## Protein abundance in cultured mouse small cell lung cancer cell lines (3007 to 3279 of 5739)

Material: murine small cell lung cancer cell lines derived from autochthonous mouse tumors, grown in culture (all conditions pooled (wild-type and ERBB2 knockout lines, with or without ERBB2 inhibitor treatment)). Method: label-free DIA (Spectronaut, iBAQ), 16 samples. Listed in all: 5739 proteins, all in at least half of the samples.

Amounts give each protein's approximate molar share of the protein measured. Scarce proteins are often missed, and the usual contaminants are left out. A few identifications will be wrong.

Ddi2 (Protein DDI1 homolog 2): 13 ppm; Rdh13 (Retinol dehydrogenase 13): 13 ppm; Polr1a (DNA-directed RNA polymerase I subunit RPA1): 13 ppm; Usp19 (Ubiquitin carboxyl-terminal hydrolase 19): 13 ppm; Ppil2 (RING-type E3 ubiquitin-protein ligase PPIL2): 13 ppm; Commd8 (COMM domain-containing protein 8): 13 ppm; Spryd4 (SPRY domain-containing protein 4): 13 ppm; Wwtr1 (WW domain-containing transcription regulator protein 1): 13 ppm; Pum1 (Pumilio homolog 1): 13 ppm; Smarcd2 (SWI/SNF-related matrix-associated actin-dependent regulator of chromatin subfamily D member 2): 13 ppm; Snx18 (Sorting nexin-18): 13 ppm; Chaf1a (Chromatin assembly factor 1 subunit A): 13 ppm; Kdsr (3-ketodihydrosphingosine reductase): 13 ppm; Amfr (E3 ubiquitin-protein ligase AMFR): 13 ppm; Adam10 (Disintegrin and metalloproteinase domain-containing protein 10): 13 ppm.
Dus3l (tRNA-dihydrouridine(47) synthase [NAD(P)(+)]-like): 13 ppm; Rragd (Ras-related GTP-binding protein D): 13 ppm; Sec24a (Protein transport protein Sec24A): 13 ppm; Strip1 (Striatin-interacting protein 1): 13 ppm; Tprg1l (Tumor protein p63-regulated gene 1-like protein): 13 ppm; Mrpl58 (Large ribosomal subunit protein mL62): 13 ppm; Faf1 (FAS-associated factor 1): 13 ppm; Dapk3 (Death-associated protein kinase 3): 13 ppm; Mrpl47 (Large ribosomal subunit protein uL29m): 13 ppm; Bud23 (18S rRNA (guanine-N(7))-methyltransferase): 13 ppm; Timm29 (Mitochondrial import inner membrane translocase subunit Tim29): 13 ppm; Exoc3 (Exocyst complex component 3): 13 ppm; Custos (Protein CUSTOS): 13 ppm; Stambp (STAM-binding protein): 13 ppm; Magt1 (Dolichyl-diphosphooligosaccharide--protein glycosyltransferase subunit MAGT1): 13 ppm.
Chmp4c (Charged multivesicular body protein 4c): 13 ppm; Lnpk (Endoplasmic reticulum junction formation protein lunapark): 13 ppm; Spart (Spartin): 13 ppm; Exoc1 (Exocyst complex component 1): 13 ppm; Adat2 (tRNA-specific adenosine deaminase 2): 13 ppm; Pde12 (2',5'-phosphodiesterase 12): 13 ppm; Ube2j1 (Ubiquitin-conjugating enzyme E2 J1): 13 ppm; Slc12a4 (Solute carrier family 12 member 4): 13 ppm; Bckdha (2-oxoisovalerate dehydrogenase subunit alpha, mitochondrial): 13 ppm; Them6 (Protein THEM6): 12 ppm; Txlna (Alpha-taxilin): 12 ppm; Pdrg1 (p53 and DNA damage-regulated protein 1): 12 ppm; Spc25 (Kinetochore protein Spc25): 12 ppm; Fbxw8 (F-box/WD repeat-containing protein 8): 12 ppm; Dst (Dystonin): 12 ppm.
Phf10 (PHD finger protein 10): 12 ppm; Top2b (DNA topoisomerase 2-beta): 12 ppm; Smpd2 (Sphingomyelin phosphodiesterase 2): 12 ppm; Cpsf4 (Cleavage and polyadenylation specificity factor subunit 4): 12 ppm; Swap70 (Switch-associated protein 70): 12 ppm; Kdm2a (Lysine-specific demethylase 2A): 12 ppm; Pex39 (Peroxisomal biogenesis factor 39): 12 ppm; Ppp4r1 (Serine/threonine-protein phosphatase 4 regulatory subunit 1): 12 ppm; Csk (Tyrosine-protein kinase CSK): 12 ppm; Nt5c3a (Cytosolic 5'-nucleotidase 3A): 12 ppm; Bicd2 (Protein bicaudal D homolog 2): 12 ppm; Chaf1b (Chromatin assembly factor 1 subunit B): 12 ppm; Senp3 (Sentrin-specific protease 3): 12 ppm; Mgat2 (Alpha-1,6-mannosyl-glycoprotein 2-beta-N-acetylglucosaminyltransferase): 12 ppm; Rbm15 (RNA-binding protein 15): 12 ppm.
Akr1b7 (Aldo-keto reductase family 1 member B7): 12 ppm; Mllt11 (Protein AF1q): 12 ppm; Glyr1 (Cytokine-like nuclear factor N-PAC): 12 ppm; Polr1f (DNA-directed RNA polymerase I subunit RPA43): 12 ppm; Rpp25l (Ribonuclease P protein subunit p25-like protein): 12 ppm; Yipf5 (Protein YIPF5): 12 ppm; Ring1 (E3 ubiquitin-protein ligase RING1): 12 ppm; Rab12 (Ras-related protein Rab-12): 12 ppm; Pofut2 (GDP-fucose protein O-fucosyltransferase 2): 12 ppm; Gnl2 (Nucleolar GTP-binding protein 2): 12 ppm; Tmem41b (Transmembrane protein 41B): 12 ppm; Mccc1 (Methylcrotonoyl-CoA carboxylase subunit alpha, mitochondrial): 12 ppm; Stom (Stomatin): 12 ppm; Sdc1 (Syndecan-1): 12 ppm; Yars2 (Tyrosine--tRNA ligase, mitochondrial): 12 ppm.
Mrps11 (Small ribosomal subunit protein uS11m): 12 ppm; Smn1 (Survival motor neuron protein): 12 ppm; Yif1b (Protein YIF1B): 12 ppm; Yif1a (Protein YIF1A): 12 ppm; Pih1d1 (PIH1 domain-containing protein 1): 12 ppm; Golim4 (Golgi integral membrane protein 4): 12 ppm; Ddx41 (Probable ATP-dependent RNA helicase DDX41): 12 ppm; Git1 (ARF GTPase-activating protein GIT1): 12 ppm; Tmem106b (Transmembrane protein 106B): 12 ppm; Shoc2 (Leucine-rich repeat protein SHOC-2): 12 ppm; Sp3 (Transcription factor Sp3): 12 ppm; Setd3 (Actin-histidine N-methyltransferase): 12 ppm; Homer3 (Homer protein homolog 3): 12 ppm; Aen (Apoptosis-enhancing nuclease): 12 ppm; Ntpcr (Cancer-related nucleoside-triphosphatase homolog): 12 ppm.
Igf2r (Cation-independent mannose-6-phosphate receptor): 12 ppm; Atrx (Transcriptional regulator ATRX): 12 ppm; Exoc4 (Exocyst complex component 4): 12 ppm; Sirt5 (NAD-dependent protein deacylase sirtuin-5, mitochondrial): 12 ppm; Bcl2l13 (Bcl-2-like protein 13): 12 ppm; Tamm41 (Phosphatidate cytidylyltransferase, mitochondrial): 12 ppm; Mrpl51 (Large ribosomal subunit protein mL51): 12 ppm; Nelfb (Negative elongation factor B): 12 ppm; Adprs (ADP-ribosylhydrolase ARH3): 12 ppm; Ccdc137 (Coiled-coil domain-containing protein 137): 12 ppm; Cdc16 (Cell division cycle protein 16 homolog): 12 ppm; Thbs1 (Thrombospondin-1): 12 ppm; Thoc2 (THO complex subunit 2): 12 ppm; Ptcd3 (Small ribosomal subunit protein mS39): 12 ppm; Cnot2 (CCR4-NOT transcription complex subunit 2): 12 ppm.
Plod1 (Procollagen-lysine,2-oxoglutarate 5-dioxygenase 1): 12 ppm; Polr1h (DNA-directed RNA polymerase I subunit RPA12): 12 ppm; Pak4 (Serine/threonine-protein kinase PAK 4): 12 ppm; Nkiras2 (NF-kappa-B inhibitor-interacting Ras-like protein 2): 12 ppm; Dusp12 (Dual specificity protein phosphatase 12): 12 ppm; Fcho2 (F-BAR domain only protein 2): 12 ppm; Hsdl1 (Inactive hydroxysteroid dehydrogenase-like protein 1): 12 ppm; Igf1r (Insulin-like growth factor 1 receptor): 12 ppm; Cdcp1 (CUB domain-containing protein 1): 12 ppm; Add3 (Gamma-adducin): 12 ppm; Tbc1d2 (TBC1 domain family member 2A): 12 ppm; Mrps26 (Small ribosomal subunit protein mS26): 12 ppm; Endog (Endonuclease G, mitochondrial): 12 ppm; Antxr2 (Anthrax toxin receptor 2): 12 ppm; Fbxo2 (F-box only protein 2): 12 ppm.
Cdc40 (Pre-mRNA-processing factor 17): 12 ppm; Afap1 (Actin filament-associated protein 1): 12 ppm; Prrc2b (Protein PRRC2B): 12 ppm; Ppp2r5a (Serine/threonine-protein phosphatase 2A 56 kDa regulatory subunit alpha isoform): 12 ppm; Rcor1 (REST corepressor 1): 12 ppm; Smdt1 (Essential MCU regulator, mitochondrial): 12 ppm; Arhgap10 (Rho GTPase-activating protein 10): 12 ppm; Mlst8 (Target of rapamycin complex subunit LST8): 12 ppm; Gtf3c4 (General transcription factor 3C polypeptide 4): 12 ppm; Q9D7E4 (UPF0449 protein C19orf25 homolog): 12 ppm; Akr1e2 (1,5-anhydro-D-fructose reductase): 12 ppm; Vps18 (Vacuolar protein sorting-associated protein 18 homolog): 12 ppm; Glb1 (Beta-galactosidase): 11 ppm; Sccpdh (Saccharopine dehydrogenase-like oxidoreductase): 11 ppm; Asf1a (Histone chaperone ASF1A): 11 ppm.
Gvin1 (Interferon-induced very large GTPase 1): 11 ppm; Kif23 (Kinesin-like protein KIF23): 11 ppm; Slc35e1 (Solute carrier family 35 member E1): 11 ppm; Sike1 (Suppressor of IKBKE 1): 11 ppm; Nipsnap3b (Protein NipSnap homolog 3B): 11 ppm; Vnn1 (Pantetheinase): 11 ppm; Ppp3r1 (Calcineurin subunit B type 1): 11 ppm; Mcl1 (Induced myeloid leukemia cell differentiation protein Mcl-1 homolog): 11 ppm; Tmem120a (Transmembrane protein 120A): 11 ppm; Iscu (Iron-sulfur cluster assembly enzyme ISCU): 11 ppm; Itsn2 (Intersectin-2): 11 ppm; Fam98a (Protein FAM98A): 11 ppm; Parvb (Beta-parvin): 11 ppm; Ada (Adenosine deaminase): 11 ppm; Q91V76 (Ester hydrolase C11orf54 homolog): 11 ppm.
Gtf2b (Transcription initiation factor IIB): 11 ppm; Mad1l1 (Mitotic spindle assembly checkpoint protein MAD1): 11 ppm; Lonp2 (Lon protease homolog 2, peroxisomal): 11 ppm; Eci3 (Enoyl-CoA delta isomerase 3, peroxisomal): 11 ppm; Bckdhb (2-oxoisovalerate dehydrogenase subunit beta, mitochondrial): 11 ppm; Naa40 (N-alpha-acetyltransferase 40): 11 ppm; Scrib (Protein scribble homolog): 11 ppm; Casp7 (Caspase-7): 11 ppm; Phactr4 (Phosphatase and actin regulator 4): 11 ppm; Hdac7 (Histone deacetylase 7): 11 ppm; Slc27a4 (Long-chain fatty acid transport protein 4): 11 ppm; Epb41l1 (Band 4.1-like protein 1): 11 ppm; Wdr33 (pre-mRNA 3' end processing protein WDR33): 11 ppm; Vldlr (Very low-density lipoprotein receptor): 11 ppm; Tapbp (Tapasin): 11 ppm.
Praf2 (PRA1 family protein 2): 11 ppm; Tubb3 (Tubulin beta-3 chain): 11 ppm; Tbrg4 (FAST kinase domain-containing protein 4): 11 ppm; Clic3 (Chloride intracellular channel protein 3): 11 ppm; Ccar2 (Cell cycle and apoptosis regulator protein 2): 11 ppm; Gla (Alpha-galactosidase A): 11 ppm; Mta1 (Metastasis-associated protein MTA1): 11 ppm; H6pd (GDH/6PGL endoplasmic bifunctional protein): 11 ppm; Pigk (GPI-anchor transamidase): 11 ppm; Cdc37l1 (Hsp90 co-chaperone Cdc37-like 1): 11 ppm; Nup188 (Nucleoporin NUP188): 11 ppm; Abr (Active breakpoint cluster region-related protein): 11 ppm; Arhgef16 (Rho guanine nucleotide exchange factor 16): 11 ppm; Cwc22 (Pre-mRNA-splicing factor CWC22 homolog): 11 ppm; Hacd3 (Very-long-chain (3R)-3-hydroxyacyl-CoA dehydratase 3): 11 ppm.
Noc3l (Nucleolar complex protein 3 homolog): 11 ppm; Stt3b (Dolichyl-diphosphooligosaccharide--protein glycosyltransferase subunit STT3B): 11 ppm; Ints10 (Integrator complex subunit 10): 11 ppm; Pom121 (Nuclear envelope pore membrane protein POM 121): 11 ppm; Surf1 (Surfeit locus protein 1): 11 ppm; Poglut3 (Protein O-glucosyltransferase 3): 11 ppm; Rp2 (Protein XRP2): 11 ppm; Ccdc120 (Coiled-coil domain-containing protein 120): 11 ppm; Acsl3 (Fatty acid CoA ligase Acsl3): 11 ppm; Ezh2 (Histone-lysine N-methyltransferase EZH2): 11 ppm; Marchf5 (E3 ubiquitin-protein ligase MARCHF5): 11 ppm; Mocs3 (Adenylyltransferase and sulfurtransferase MOCS3): 11 ppm; Gipc2 (PDZ domain-containing protein GIPC2): 11 ppm; Atg3 (Ubiquitin-like-conjugating enzyme ATG3): 11 ppm; Gemin6 (Gem-associated protein 6): 11 ppm.
Cnp (2',3'-cyclic-nucleotide 3'-phosphodiesterase): 11 ppm; Fbln2 (Fibulin-2): 11 ppm; Tmem109 (Voltage-gated monoatomic cation channel TMEM109): 11 ppm; Clptm1 (Putative lipid scramblase CLPTM1): 11 ppm; Dennd10 (DENN domain-containing protein 10): 11 ppm; Cc2d1a (Coiled-coil and C2 domain-containing protein 1A): 11 ppm; Gns (N-acetylglucosamine-6-sulfatase): 11 ppm; Qtrt1 (Queuine tRNA-ribosyltransferase catalytic subunit 1): 11 ppm; Acsf3 (Malonate--CoA ligase ACSF3, mitochondrial): 11 ppm; Amot (Angiomotin): 11 ppm; Hsd17b8 ((3R)-3-hydroxyacyl-CoA dehydrogenase): 11 ppm; Osbpl11 (Oxysterol-binding protein-related protein 11): 11 ppm; Specc1l (Cytospin-A): 11 ppm; Gpd1l (Glycerol-3-phosphate dehydrogenase 1-like protein): 11 ppm; Slc30a7 (Zinc transporter 7): 11 ppm.
Ipo11 (Importin-11): 11 ppm; Desi1 (Desumoylating isopeptidase 1): 11 ppm; Ubr4 (E3 ubiquitin-protein ligase UBR4): 11 ppm; Grk2 (Beta-adrenergic receptor kinase 1): 11 ppm; Plk1 (Serine/threonine-protein kinase PLK1): 11 ppm; Bad (Bcl2-associated agonist of cell death): 11 ppm; Ldah (Lipid droplet-associated hydrolase): 11 ppm; Dock7 (Dedicator of cytokinesis protein 7): 11 ppm; Lamtor4 (Ragulator complex protein LAMTOR4): 11 ppm; Mbd3 (Methyl-CpG-binding domain protein 3): 11 ppm; Dvl2 (Segment polarity protein dishevelled homolog DVL-2): 10 ppm; Abcc4 (ATP-binding cassette sub-family C member 4): 10 ppm; Tmx2 (Thioredoxin-related transmembrane protein 2): 10 ppm; Gatad2a (Transcriptional repressor p66 alpha): 10 ppm; Tradd (Tumor necrosis factor receptor type 1-associated DEATH domain protein): 10 ppm.
Ly75 (Lymphocyte antigen 75): 10 ppm; Cep43 (Centrosomal protein 43): 10 ppm; Dctn6 (Dynactin subunit 6): 10 ppm; Map7 (Ensconsin): 10 ppm; Ascc3 (Activating signal cointegrator 1 complex subunit 3): 10 ppm; Mmut (Methylmalonyl-CoA mutase, mitochondrial): 10 ppm; Kcnk1 (Potassium channel subfamily K member 1): 10 ppm; Sympk (Symplekin): 10 ppm; Snx4 (Sorting nexin-4): 10 ppm; Tmem87a (Transmembrane protein 87A): 10 ppm; Morf4l2 (Mortality factor 4-like protein 2): 10 ppm; Thyn1 (Thymocyte nuclear protein 1): 10 ppm; Ubxn7 (UBX domain-containing protein 7): 10 ppm; Hmgn5 (High mobility group nucleosome-binding domain-containing protein 5): 10 ppm; Ctr9 (RNA polymerase-associated protein CTR9 homolog): 10 ppm.
Iws1 (Protein IWS1 homolog): 10 ppm; Rbis (Ribosomal biogenesis factor): 10 ppm; Parn (Poly(A)-specific ribonuclease PARN): 10 ppm; DSCC1 (Sister chromatid cohesion protein DCC1): 10 ppm; Arhgef5 (Rho guanine nucleotide exchange factor 5): 10 ppm; Smap2 (Stromal membrane-associated protein 2): 10 ppm; Rem2 (GTP-binding protein REM 2): 10 ppm; Ctu2 (Cytoplasmic tRNA 2-thiolation protein 2): 10 ppm; Prodh (Proline dehydrogenase 1, mitochondrial): 10 ppm; Gmppa (Mannose-1-phosphate guanylyltransferase regulatory subunit alpha): 10 ppm; Edc3 (Enhancer of mRNA-decapping protein 3): 10 ppm; Mrpl54 (Large ribosomal subunit protein mL54): 10 ppm; Golga3 (Golgin subfamily A member 3): 10 ppm; Ccnd1 (G1/S-specific cyclin-D1): 10 ppm; Unc13d (Protein unc-13 homolog D): 10 ppm.
Ccdc97 (Coiled-coil domain-containing protein 97): 10 ppm; Baz1a (Bromodomain adjacent to zinc finger domain protein 1A): 10 ppm; Rnaseh2a (Ribonuclease H2 subunit A): 10 ppm; Brox (BRO1 domain-containing protein BROX): 10 ppm; Zc3hc1 (Zinc finger C3HC-type protein 1): 10 ppm; Utp23 (rRNA-processing protein UTP23 homolog): 10 ppm; Zdhhc5 (Palmitoyltransferase ZDHHC5): 10 ppm; Sorcs2 (VPS10 domain-containing receptor SorCS2): 10 ppm; Dnajb4 (DnaJ homolog subfamily B member 4): 10 ppm; Nagk (N-acetyl-D-glucosamine kinase): 10 ppm; Osgep (tRNA N6-adenosine threonylcarbamoyltransferase): 10 ppm; Cdk18 (Cyclin-dependent kinase 18): 10 ppm; Fpgs (Folylpolyglutamate synthase, mitochondrial): 10 ppm; Ogfod1 (Prolyl 3-hydroxylase OGFOD1): 10 ppm; Med22 (Mediator of RNA polymerase II transcription subunit 22): 10 ppm.
Slc7a1 (High affinity cationic amino acid transporter 1): 10 ppm; Golga5 (Golgin subfamily A member 5): 10 ppm; Magi3 (Membrane-associated guanylate kinase, WW and PDZ domain-containing protein 3): 10 ppm.